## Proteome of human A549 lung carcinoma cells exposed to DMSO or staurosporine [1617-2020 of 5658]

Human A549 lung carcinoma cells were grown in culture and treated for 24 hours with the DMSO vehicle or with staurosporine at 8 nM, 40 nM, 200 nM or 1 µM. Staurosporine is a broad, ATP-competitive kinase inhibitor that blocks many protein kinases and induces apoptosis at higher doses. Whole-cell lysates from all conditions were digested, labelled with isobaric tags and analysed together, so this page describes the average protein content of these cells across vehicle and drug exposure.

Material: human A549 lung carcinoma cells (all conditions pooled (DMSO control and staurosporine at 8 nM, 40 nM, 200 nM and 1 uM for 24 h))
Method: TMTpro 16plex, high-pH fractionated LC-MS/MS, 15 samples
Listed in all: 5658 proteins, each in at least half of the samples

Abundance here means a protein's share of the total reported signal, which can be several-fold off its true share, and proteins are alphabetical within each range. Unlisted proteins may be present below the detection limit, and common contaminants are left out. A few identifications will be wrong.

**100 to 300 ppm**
ACTL6A [O96019]; AHCTF1 [Q8WYP5]; AKR7A2 [O43488]; ARHGEF7 [Q14155]; CAPZA2 [P47755]; CHMP1A [Q9HD42]; CNPY3 [Q9BT09]; DERA [Q9Y315]; DHX36 [Q9H2U1]; DYNC1LI1 [Q9Y6G9]; EIF1AX/EIF1AY [P47813]; EIF2A [Q9BY44]; EMC1 [Q8N766]; ETHE1 [O95571]; EXOSC6 [Q5RKV6]; GLA [P06280]; GMFB [P60983]; GPC1 [P35052]; KIFC3 [Q9BVG8]; LACTB [P83111].
LEMD2 [Q8NC56]; MAP7D1 [Q3KQU3]; MCCC2 [Q9HCC0]; MEMO1 [Q9Y316]; NDUFA2 [O43678]; NDUFA6 [P56556]; NIF3L1 [Q9GZT8]; NIFK [Q9BYG3]; NRP1 [O14786]; PDCD6 [O75340]; POLR2A [P24928]; PSMB4 [P28070]; PTRH2 [Q9Y3E5]; RBM22 [Q9NW64]; RFC2 [P35250]; RNF20 [Q5VTR2]; RPRD1B [Q9NQG5]; SEC16A [O15027]; SEPTIN11 [Q9NVA2]; SIPA1L3 [O60292].
STK26 [Q9P289]; SYNM [O15061]; TBC1D15 [Q8TC07]; TIMM44 [O43615]; TMEM126A [Q9H061]; TP53BP1 [Q12888]; UBFD1 [O14562]; WDR77 [Q9BQA1].

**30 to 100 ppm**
AAK1 [Q2M2I8]; AARSD1 [Q9BTE6]; AATF [Q9NY61]; ABHD14B [Q96IU4]; ACAD9 [Q9H845]; ACOX1 [Q15067]; ADA [P00813]; ADD1 [P35611]; ADSL [P30566]; AKAP13 [Q12802]; AKAP17A [Q02040]; AP3D1 [O14617]; AP3M1 [Q9Y2T2]; ARF4 [P18085]; ARF6 [P62330]; ARFGAP1 [Q8N6T3]; ARL3 [P36405]; ARL8B [Q9NVJ2]; ARPC1A [Q92747]; ATE1 [O95260].
ATG7 [O95352]; ATP5IF1 [Q9UII2]; ATP5MG [O75964]; ATP6V1C1 [P21283]; ATXN2 [Q99700]; BAG3 [O95817]; BAX [Q07812]; BCAP29 [Q9UHQ4]; BCAT1 [P54687]; BCAT2 [O15382]; BICD2 [Q8TD16]; BID [P55957]; BLMH [Q13867]; BPNT1 [O95861]; BROX [Q5VW32]; C19orf53 [Q9UNZ5]; C8orf33 [Q9H7E9]; CACNA2D1 [P54289]; CAP2 [P40123]; CAPG [P40121].
CASKIN2 [Q8WXE0]; CBX1 [P83916]; CCDC22 [O60826]; CCDC86 [Q9H6F5]; CD151 [P48509]; CDC27 [P30260]; CDV3 [Q9UKY7]; CEMIP2 [Q9UHN6]; CENPV [Q7Z7K6]; CFDP1 [Q9UEE9]; CFL2 [Q9Y281]; CHMP2A [O43633]; CHMP2B [Q9UQN3]; CHMP4A [Q9BY43]; CIP2A [Q8TCG1]; CISD1 [Q9NZ45]; CIT [O14578]; CLPB [Q9H078]; CMAS [Q8NFW8]; CMPK1 [P30085].
COASY [Q13057]; COPG2 [Q9UBF2]; COPS6 [Q7L5N1]; COQ8B [Q96D53]; COX5A [P20674]; COX6A1 [P12074]; CPSF7 [Q8N684]; CSTF1 [Q05048]; CSTF3 [Q12996]; CTR9 [Q6PD62]; CYB5B [O43169]; CYP24A1 [Q07973]; CYP51A1 [Q16850]; DCBLD2 [Q96PD2]; DCTD [P32321]; DCTN4 [Q9UJW0]; DDX39A [O00148]; DHFR [P00374]; DHRS4 [Q9BTZ2]; DHRS7 [Q9Y394].
DHX16 [O60231]; DHX29 [Q7Z478]; DIDO1 [Q9BTC0]; DNAJA3 [Q96EY1]; DNAJC10 [Q8IXB1]; DOCK7 [Q96N67]; DPM1 [O60762]; DPP9 [Q86TI2]; DRG2 [P55039]; EBNA1BP2 [Q99848]; ECI1 [P42126]; EEF1A2 [Q05639]; EEF1E1 [O43324]; EGLN1 [Q9GZT9]; EIF2B1 [Q14232]; EIF2B4 [Q9UI10]; EIF2D [P41214]; EIF6 [P56537]; ELP1 [O95163]; ENSA [O43768].
EPN1 [Q9Y6I3]; EXOC5 [O00471]; FAF1 [Q9UNN5]; FAHD1 [Q6P587]; FAHD2A/FAHD2B [Q96GK7]; FAM136A [Q96C01]; FAM98B [Q52LJ0]; FASTKD2 [Q9NYY8]; FKBP8 [Q14318]; FLOT2 [Q14254]; FMNL1 [O95466]; FNTA [P49354]; G3BP2 [Q9UN86]; GBF1 [Q92538]; GEMIN4 [P57678]; GIT1 [Q9Y2X7]; GMPR2 [Q9P2T1]; GNL3L [Q9NVN8]; GNS [P15586]; GOLM1 [Q8NBJ4].
GPKOW [Q92917]; GPX8 [Q8TED1]; GRB2 [P62993]; GRIPAP1 [Q4V328]; GRPEL1 [Q9HAV7]; GRSF1 [Q12849]; GTF2E2 [P29084]; GTF3C4 [Q9UKN8]; H1-5 [P16401]; HAGH [Q16775]; HAUS6 [Q7Z4H7]; HDAC1 [Q13547]; HMGCS1 [Q01581]; HMOX2 [P30519]; HSPA14 [Q0VDF9]; IGF1R [P08069]; IRF3 [Q14653]; ITPR3 [Q14573]; JAK1 [P23458]; KDM3B [Q7LBC6].
KIFBP [Q96EK5]; KPNA6 [O60684]; LACTB2 [Q53H82]; LAMP2 [P13473]; LAS1L [Q9Y4W2]; LIN7C [Q9NUP9]; LRBA [P50851]; LRRFIP2 [Q9Y608]; LUC7L [Q9NQ29]; M6PR [P20645]; MAIP1 [Q8WWC4]; MAK16 [Q9BXY0]; MAP2K1 [Q02750]; MAPRE2 [Q15555]; MAT2B [Q9NZL9]; METTL3 [Q86U44]; MFGE8 [Q08431]; MGST3 [O14880]; MICOS10 [Q5TGZ0]; MIPEP [Q99797].
MOGS [Q13724]; MOV10 [Q9HCE1]; MPDU1 [O75352]; MRE11 [P49959]; MRPL19 [P49406]; MRPL38 [Q96DV4]; MRPL39 [Q9NYK5]; MRPL46 [Q9H2W6]; MRPL50 [Q8N5N7]; MRPS18A [Q9NVS2]; MRPS22 [P82650]; MRPS27 [Q92552]; MRPS31 [Q92665]; MTDH [Q86UE4]; MTHFS [P49914]; MYDGF [Q969H8]; MYO6 [Q9UM54]; NAA50 [Q9GZZ1]; NAPG [Q99747]; NCOR2 [Q9Y618].
NDUFA12 [Q9UI09]; NDUFA13 [Q9P0J0]; NDUFB10 [O96000]; NDUFB9 [Q9Y6M9]; NDUFS3 [O75489]; NDUFS6 [O75380]; NDUFV2 [P19404]; NECTIN2 [Q92692]; NEDD4 [P46934]; NEMF [O60524]; NFKB2 [Q00653]; NFS1 [Q9Y697]; NIPSNAP2 [O75323]; NIT1 [Q86X76]; NOC3L [Q8WTT2]; NOL10 [Q9BSC4]; NOP16 [Q9Y3C1]; NQO2 [P16083]; NRCAM [Q92823]; NRDC [O43847].
NSA2 [O95478]; NSUN5 [Q96P11]; NT5C [Q8TCD5]; NTMT1 [Q9BV86]; NUCB1 [Q02818]; NUP188 [Q5SRE5]; NUP35 [Q8NFH5]; NUP50 [Q9UKX7]; NXF1 [Q9UBU9]; OGA [O60502]; OPA1 [O60313]; PABPN1 [Q86U42]; PACSIN3 [Q9UKS6]; PAPSS2 [O95340]; PDHX [O00330]; PFKL [P17858]; PGM2L1 [Q6PCE3]; PGP [A6NDG6]; PHF6 [Q8IWS0]; PIGT [Q969N2].
PKP3 [Q9Y446]; PLK1 [P53350]; PLXNB2 [O15031]; POLD2 [P49005]; POLR1E [Q9GZS1]; PPFIBP1 [Q86W92]; PPIL4 [Q8WUA2]; PPM1A [P35813]; PPME1 [Q9Y570]; PPP1R14A [Q96A00]; PPP1R9B [Q96SB3]; PRC1 [O43663]; PREB [Q9HCU5]; PRKAA1 [Q13131]; PRPS2 [P11908]; PSMB2 [P49721]; PTGR2 [Q8N8N7]; PTK2 [Q05397]; PTPRF [P10586]; PTPRJ [Q12913].
PURA [Q00577]; PUS7 [Q96PZ0]; PVR [P15151]; RAB21 [Q9UL25]; RAB5C [P51148]; RABGAP1 [Q9Y3P9]; RABL6 [Q3YEC7]; RACGAP1 [Q9H0H5]; RAD23A [P54725]; RALA [P11233]; RBBP4 [Q09028]; RBBP9 [O75884]; RBM10 [P98175]; RBM27 [Q9P2N5]; RBMS2 [Q15434]; RCC1 [P18754]; RER1 [O15258]; REXO2 [Q9Y3B8]; RFC3 [P40938]; RIF1 [Q5UIP0].
RIN1 [Q13671]; RNPS1 [Q15287]; RPA3 [P35244]; RPL22L1 [Q6P5R6]; RPS27L [Q71UM5]; RPS6KA3 [P51812]; RRP1 [P56182]; RRS1 [Q15050]; RSU1 [Q15404]; SAMHD1 [Q9Y3Z3]; SAR1A [Q9NR31]; SCAMP3 [O14828]; SCCPDH [Q8NBX0]; SEC23B [Q15437]; SEC63 [Q9UGP8]; SEL1L [Q9UBV2]; SEPTIN8 [Q92599]; SH3BGRL [O75368]; SIN3A [Q96ST3]; SLC12A2 [P55011].
SLC27A4 [Q6P1M0]; SLC4A1AP [Q9BWU0]; SMAD3 [P84022]; SMAP [O00193]; SMARCC1 [Q92922]; SMARCD2 [Q92925]; SMC6 [Q96SB8]; SMTN [P53814]; SNRPG/SNRPGP15 [P62308]; SPATS2 [Q86XZ4]; SPATS2L [Q9NUQ6]; SPINT2 [O43291]; SRP19 [P09132]; SRP9 [P49458]; SRRM1 [Q8IYB3]; STUB1 [Q9UNE7]; STX4 [Q12846]; SUGT1 [Q9Y2Z0]; SUMO2 [P61956]; SURF4 [O15260].
SYNE1 [Q8NF91]; TACC2 [O95359]; TAGLN [Q01995]; TBC1D5 [Q92609]; TBL1XR1 [Q9BZK7]; TEX10 [Q9NXF1]; THUMPD3 [Q9BV44]; TIA1 [P31483]; TIMM13 [Q9Y5L4]; TK1 [P04183]; TKFC [Q3LXA3]; TMED5 [Q9Y3A6]; TMEM43 [Q9BTV4]; TMX3 [Q96JJ7]; TPD52 [P55327]; TRA2A [Q13595]; TRIP13 [Q15645]; TRMT6 [Q9UJA5]; TRMT61A [Q96FX7]; TRRAP [Q9Y4A5].
TST [Q16762]; TTC27 [Q6P3X3]; TTLL12 [Q14166]; TUBB2A/TUBB2B [Q13885]; TUBB4A [P04350]; UACA [Q9BZF9]; UBA5 [Q9GZZ9]; UBE2Z [Q9H832]; UBE3C [Q15386]; UBQLN1 [Q9UMX0]; UBXN1 [Q04323]; UBXN4 [Q92575]; UCHL5 [Q9Y5K5]; UCK2 [Q9BZX2]; UPP1 [Q16831]; UROD [P06132]; USP47 [Q96K76]; USP8 [P40818]; VAMP2 [P63027]; VPS4A [Q9UN37].
WASHC2A [Q641Q2]; WASL [O00401]; WBP11 [Q9Y2W2]; WDR18 [Q9BV38]; WDR3 [Q9UNX4]; WDR75 [Q8IWA0]; WDR82 [Q6UXN9]; WNK1 [Q9H4A3]; XPNPEP1 [Q9NQW7]; XPO5 [Q9HAV4]; YTHDC2 [Q9H6S0]; ZC3HAV1L [Q96H79]; ZCCHC8 [Q6NZY4]; ZNF185 [O15231]; ZNF326 [Q5BKZ1]; ZRANB2 [O95218].